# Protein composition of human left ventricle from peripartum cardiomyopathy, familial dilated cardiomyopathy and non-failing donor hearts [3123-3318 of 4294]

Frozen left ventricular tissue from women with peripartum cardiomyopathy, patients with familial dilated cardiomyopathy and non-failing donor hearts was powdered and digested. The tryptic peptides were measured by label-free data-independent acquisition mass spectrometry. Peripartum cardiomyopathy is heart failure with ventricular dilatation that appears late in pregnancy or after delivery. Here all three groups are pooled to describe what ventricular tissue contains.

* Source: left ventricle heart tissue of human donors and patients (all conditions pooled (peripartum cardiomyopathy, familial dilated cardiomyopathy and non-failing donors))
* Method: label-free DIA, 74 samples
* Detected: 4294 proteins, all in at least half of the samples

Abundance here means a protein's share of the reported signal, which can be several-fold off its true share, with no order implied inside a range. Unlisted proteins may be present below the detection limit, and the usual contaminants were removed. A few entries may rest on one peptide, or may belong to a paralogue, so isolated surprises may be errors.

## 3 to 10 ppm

| symbol | accession | description |
| --- | --- | --- |
| AARSD1 | Q9BTE6 | Alanyl-tRNA editing protein Aarsd1 |
| ACAD10 | Q6JQN1 | Acyl-CoA dehydrogenase family member 10 |
| ACAT2 | Q9BWD1 | Acetyl-CoA acetyltransferase, cytosolic |
| ACIN1 | Q9UKV3 | Apoptotic chromatin condensation inducer in the nucleus |
| ACP6 | Q9NPH0 | Lysophosphatidic acid phosphatase type 6 |
| ADAMTSL5 | Q6ZMM2 | ADAMTS-like protein 5 |
| AHNAK2 | Q8IVF2 | Protein AHNAK2 |
| AKT2 | P31751 | RAC-beta serine/threonine-protein kinase |
| ALDH16A1 | Q8IZ83 | Aldehyde dehydrogenase family 16 member A1 |
| ANGPTL1/ANGPTL2 | O95841 | Angiopoietin-related protein 1 |
| AP1G1 | O43747 | AP-1 complex subunit gamma-1 |
| ARFGAP2/ARFGAP3 | Q8N6H7 | ADP-ribosylation factor GTPase-activating protein 2 |
| ARR3 | P36575 | Arrestin-C |
| ATRN | O75882 | Attractin |
| BUB3 | O43684 | Mitotic checkpoint protein BUB3 |
| C11orf96 | Q7Z7L8 | Uncharacterized protein C11orf96 |
| CAPG | P40121 | Macrophage-capping protein |
| CCDC22 | O60826 | Coiled-coil domain-containing protein 22 |
| CD109 | Q6YHK3 | CD109 antigen |
| CD5L | O43866 | CD5 antigen-like |
| CD74 | P04233 | HLA class II histocompatibility antigen gamma chain |
| CHCHD5 | Q9BSY4 | Coiled-coil-helix-coiled-coil-helix domain-containing protein 5 |
| CLASP1 | Q7Z460 | CLIP-associating protein 1 |
| CLPTM1 | O96005 | Putative lipid scramblase CLPTM1 |
| CMAS | Q8NFW8 | N-acylneuraminate cytidylyltransferase |
| CNPY3 | Q9BT09 | Protein canopy homolog 3 |
| COA5 | Q86WW8 | Cytochrome c oxidase assembly factor 5 |
| COLGALT1 | Q8NBJ5 | Procollagen galactosyltransferase 1 |
| CPEB4 | Q17RY0 | Cytoplasmic polyadenylation element-binding protein 4 |
| CSNK2A2 | P19784 | Casein kinase II subunit alpha' |
| CSRP2 | Q16527 | Cysteine and glycine-rich protein 2 |
| CTNNBIP1 | Q9NSA3 | Beta-catenin-interacting protein 1 |
| CUL1 | Q13616 | Cullin-1 |
| DAB2 | P98082 | Disabled homolog 2 |
| DAPK1 | P53355 | Death-associated protein kinase 1 |
| DCUN1D2 | Q6PH85 | DCN1-like protein 2 |
| DHX15 | O43143 | ATP-dependent RNA helicase DHX15 |
| DMPK | Q09013 | Myotonin-protein kinase |
| DNAJC7 | Q99615 | DnaJ homolog subfamily C member 7 |
| DPY30 | Q9C005 | Protein dpy-30 homolog |
| EFEMP2 | O95967 | EGF-containing fibulin-like extracellular matrix protein 2 |
| EHHADH | Q08426 | Peroxisomal bifunctional enzyme |
| EIF2A | Q9BY44 | Eukaryotic translation initiation factor 2A |
| EIF3M | Q7L2H7 | Eukaryotic translation initiation factor 3 subunit M |
| ELANE | P08246 | Neutrophil elastase |
| EMC3 | Q9P0I2 | ER membrane protein complex subunit 3 |
| ENPEP | Q07075 | Glutamyl aminopeptidase |
| EPM2AIP1 | Q7L775 | EPM2A-interacting protein 1 |
| ESAM | Q96AP7 | Endothelial cell-selective adhesion molecule |
| EXOC2 | Q96KP1 | Exocyst complex component 2 |
| EXOC5 | O00471 | Exocyst complex component 5 |
| EXOC8 | Q8IYI6 | Exocyst complex component 8 |
| FAF1 | Q9UNN5 | FAS-associated factor 1 |
| FAM185A | Q8N0U4 | Protein FAM185A |
| FKBP5 | Q13451 | Peptidyl-prolyl cis-trans isomerase FKBP5 |
| FUCA1 | P04066 | Tissue alpha-L-fucosidase |
| GABARAPL2 | P60520 | Gamma-aminobutyric acid receptor-associated protein-like 2 |
| GAR1 | Q9NY12 | H/ACA ribonucleoprotein complex subunit 1 |
| GATD1 | Q8NB37 | Glutamine amidotransferase-like class 1 domain-containing protein 1 |
| GBP1/GBP2 | P32455 | Guanylate-binding protein 1 |
| GIT2 | Q14161 | ARF GTPase-activating protein GIT2 |
| GPC6 | Q9Y625 | Glypican-6 |
| GSK3A | P49840 | Glycogen synthase kinase-3 alpha |
| HACD3 | Q9P035 | Very-long-chain (3R)-3-hydroxyacyl-CoA dehydratase 3 |
| HDAC1/HDAC2 | Q13547 | Histone deacetylase 1 |
| HDGFL2/HDGFL3 | Q7Z4V5 | Hepatoma-derived growth factor-related protein 2 |
| HEMK2 | Q9Y5N5 | Methyltransferase HEMK2 |
| HMGN5 | P82970 | High mobility group nucleosome-binding domain-containing protein 5 |
| HNMT | P50135 | Histamine N-methyltransferase |
| HS1BP3 | Q53T59 | HCLS1-binding protein 3 |
| HSPA13 | P48723 | Heat shock 70 kDa protein 13 |
| IGFBP2 | P18065 | Insulin-like growth factor-binding protein 2 |
| IGHV2-26 | A0A0B4J1V2 | Immunoglobulin heavy variable 2-26 |
| IGHV3-33 | P01772 | Immunoglobulin heavy variable 3-33 |
| IQGAP2 | Q13576 | Ras GTPase-activating-like protein IQGAP2 |
| ISCA1 | Q9BUE6 | Iron-sulfur cluster assembly 1 homolog, mitochondrial |
| ITGB5 | P18084 | Integrin beta-5 |
| ITIH5 | Q86UX2 | Inter-alpha-trypsin inhibitor heavy chain H5 |
| ITM2B | Q9Y287 | Integral membrane protein 2B |
| JMJD7 | P0C870 | Bifunctional peptidase and (3S)-lysyl hydroxylase JMJD7 |
| KAT8 | Q9H7Z6 | Histone acetyltransferase KAT8 |
| LGALS8 | O00214 | Galectin-8 |
| LIMA1 | Q9UHB6 | LIM domain and actin-binding protein 1 |
| LIMS2 | Q7Z4I7 | LIM and senescent cell antigen-like-containing domain protein 2 |
| MAPK8IP3 | Q9UPT6 | C-Jun-amino-terminal kinase-interacting protein 3 |
| MARS2 | Q96GW9 | Methionine--tRNA ligase, mitochondrial |
| MATN2 | O00339 | Matrilin-2 |
| MFN1 | Q8IWA4 | Mitofusin-1 |
| MMS19 | Q96T76 | MMS19 nucleotide excision repair protein homolog |
| MOCS1 | Q9NZB8 | Molybdenum cofactor biosynthesis protein 1 |
| MPP1 | Q00013 | 55 kDa erythrocyte membrane protein |
| MRGPRF | Q96AM1 | Mas-related G-protein coupled receptor member F |
| MRPL28 | Q13084 | Large ribosomal subunit protein bL28m |
| MRPL48 | Q96GC5 | Large ribosomal subunit protein mL48 |
| MTR | Q99707 | Methionine synthase |
| MYO18B | Q8IUG5 | Unconventional myosin-XVIIIb |
| MYO1B | O43795 | Unconventional myosin-Ib |
| MYOC | Q99972 | Myocilin |
| NADK2 | Q4G0N4 | NAD kinase 2, mitochondrial |
| NCALD | P61601 | Neurocalcin-delta |
| NCDN | Q9UBB6 | Neurochondrin |
| NCK2/NCK1 | O43639 | Cytoplasmic protein NCK2 |
| NLN | Q9BYT8 | Neurolysin, mitochondrial |
| NOP58 | Q9Y2X3 | Nucleolar protein 58 |
| NPPB | P16860 | Natriuretic peptides B |
| NRBP1 | Q9UHY1 | Nuclear receptor-binding protein |
| NT5C2 | P49902 | Cytosolic purine 5'-nucleotidase |
| NUDT14 | O95848 | Uridine diphosphate glucose pyrophosphatase NUDT14 |
| OSTC | Q9NRP0 | Oligosaccharyltransferase complex subunit OSTC |
| PAXX | Q9BUH6 | Protein PAXX |
| PHYHD1 | Q5SRE7 | Phytanoyl-CoA dioxygenase domain-containing protein 1 |
| PI16 | Q6UXB8 | Peptidase inhibitor 16 |
| PIN4 | Q9Y237 | Peptidyl-prolyl cis-trans isomerase NIMA-interacting 4 |
| PIP4K2A/PIP4K2B | P48426 | Phosphatidylinositol 5-phosphate 4-kinase type-2 alpha |
| PLEKHA5 | Q9HAU0 | Pleckstrin homology domain-containing family A member 5 |
| PLEKHO2 | Q8TD55 | Pleckstrin homology domain-containing family O member 2 |
| PLIN2 | Q99541 | Perilipin-2 |
| PLIN5 | Q00G26 | Perilipin-5 |
| PLXNB2 | O15031 | Plexin-B2 |
| PPIL4 | Q8WUA2 | Peptidyl-prolyl cis-trans isomerase-like 4 |
| PRKAG1 | P54619 | 5'-AMP-activated protein kinase subunit gamma-1 |
| PRPF8 | Q6P2Q9 | Pre-mRNA-processing-splicing factor 8 |
| PSMB10 | P40306 | Proteasome subunit beta type-10 |
| PSMB8 | P28062 | Proteasome subunit beta type-8 |
| PSME4 | Q14997 | Proteasome activator complex subunit 4 |
| QSOX1 | O00391 | Sulfhydryl oxidase 1 |
| RAB24 | Q969Q5 | Ras-related protein Rab-24 |
| RABGGTB | P53611 | Geranylgeranyl transferase type-2 subunit beta |
| RAF1 | P04049 | RAF proto-oncogene serine/threonine-protein kinase |
| RALB | P11234 | Ras-related protein Ral-B |
| RANBP6 | O60518 | Ran-binding protein 6 |
| RANGAP1 | P46060 | Ran GTPase-activating protein 1 |
| RBM25 | P49756 | RNA-binding protein 25 |
| RCC1 | P18754 | Regulator of chromosome condensation |
| RHEB | Q15382 | GTP-binding protein Rheb |
| RNASET2 | O00584 | Ribonuclease T2 |
| RNF7 | Q9UBF6 | RING-box protein 2 |
| RPL35 | P42766 | Large ribosomal subunit protein uL29 |
| RRAGA | Q7L523 | Ras-related GTP-binding protein A |
| RTN2 | O75298 | Reticulon-2 |
| SCAND3 | Q6R2W3 | SCAN domain-containing protein 3 |
| SCLY | Q96I15 | Selenocysteine lyase |
| SDC2 | P34741 | Syndecan-2 |
| SELENOM | Q8WWX9 | Selenoprotein M |
| SEPTIN4/SEPTIN7 | O43236 | Septin-4 |
| SEPTIN5 | Q99719 | Septin-5 |
| SETD3 | Q86TU7 | Actin-histidine N-methyltransferase |
| SH3BGRL2 | Q9UJC5 | SH3 domain-binding glutamic acid-rich-like protein 2 |
| SH3D19 | Q5HYK7 | SH3 domain-containing protein 19 |
| SLC12A4 | Q9UP95 | Solute carrier family 12 member 4 |
| SLC25A46 | Q96AG3 | Mitochondrial outer membrane protein SLC25A46 |
| SLC29A1 | Q99808 | Equilibrative nucleoside transporter 1 |
| SMARCC2 | Q8TAQ2 | SWI/SNF complex subunit SMARCC2 |
| SMU1 | Q2TAY7 | WD40 repeat-containing protein SMU1 |
| SNTB1 | Q13884 | Beta-1-syntrophin |
| SNX18 | Q96RF0 | Sorting nexin-18 |
| SPPL2A | Q8TCT8 | Signal peptide peptidase-like 2A |
| SQSTM1 | Q13501 | Sequestosome-1 |
| SRPRA | P08240 | Signal recognition particle receptor subunit alpha |
| SRPRB | Q9Y5M8 | Signal recognition particle receptor subunit beta |
| STAU2 | Q9NUL3 | Double-stranded RNA-binding protein Staufen homolog 2 |
| STYXL2 | Q5VZP5 | Serine/threonine/tyrosine-interacting-like protein 2 |
| SURF1 | Q15526 | Surfeit locus protein 1 |
| SUSD5 | O60279 | Sushi domain-containing protein 5 |
| TACC1 | O75410 | Transforming acidic coiled-coil-containing protein 1 |
| TAF7 | Q15545 | Transcription initiation factor TFIID subunit 7 |
| TANC1 | Q9C0D5 | Protein TANC1 |
| TBC1D15 | Q8TC07 | TBC1 domain family member 15 |
| TCEA1 | P23193 | Transcription elongation factor A protein 1 |
| TECR | Q9NZ01 | Very-long-chain enoyl-CoA reductase |
| TFB1M | Q8WVM0 | Dimethyladenosine transferase 1, mitochondrial |
| THRAP3 | Q9Y2W1 | Thyroid hormone receptor-associated protein 3 |
| TM9SF3 | Q9HD45 | Transmembrane 9 superfamily member 3 |
| TMCO1 | Q9UM00 | Calcium load-activated calcium channel |
| TMEM70 | Q9BUB7 | Transmembrane protein 70, mitochondrial |
| TOMM40L | Q969M1 | Mitochondrial import receptor subunit TOM40B |
| TRIM72 | Q6ZMU5 | Tripartite motif-containing protein 72 |
| TSPAN9 | O75954 | Tetraspanin-9 |
| TSSC4 | Q9Y5U2 | U5 small nuclear ribonucleoprotein TSSC4 |
| TTC19 | Q6DKK2 | Tetratricopeptide repeat protein 19, mitochondrial |
| TTLL12 | Q14166 | Tubulin--tyrosine ligase-like protein 12 |
| TWF1/TWF2 | Q12792 | Twinfilin-1 |
| UBE2F | Q969M7 | NEDD8-conjugating enzyme UBE2F |
| UBE2O | Q9C0C9 | (E3-independent) E2 ubiquitin-conjugating enzyme |
| UGDH | O60701 | UDP-glucose 6-dehydrogenase |
| UQCC3 | Q6UW78 | Ubiquinol-cytochrome-c reductase complex assembly factor 3 |
| USP47 | Q96K76 | Ubiquitin carboxyl-terminal hydrolase 47 |
| VAT1L | Q9HCJ6 | Synaptic vesicle membrane protein VAT-1 homolog-like |
| VPS16 | Q9H269 | Vacuolar protein sorting-associated protein 16 homolog |
| VTI1A | Q96AJ9 | Vesicle transport through interaction with t-SNAREs homolog 1A |
| WASH3P/WASH2P | C4AMC7 | Putative WAS protein family homolog 3 |
| WASHC2A | Q641Q2 | WASH complex subunit 2A |
| WDR11 | Q9BZH6 | WD repeat-containing protein 11 |
| WIPI1 | Q5MNZ9 | WD repeat domain phosphoinositide-interacting protein 1 |
| XPO7 | Q9UIA9 | Exportin-7 |
| YY1 | P25490 | Transcriptional repressor protein YY1 |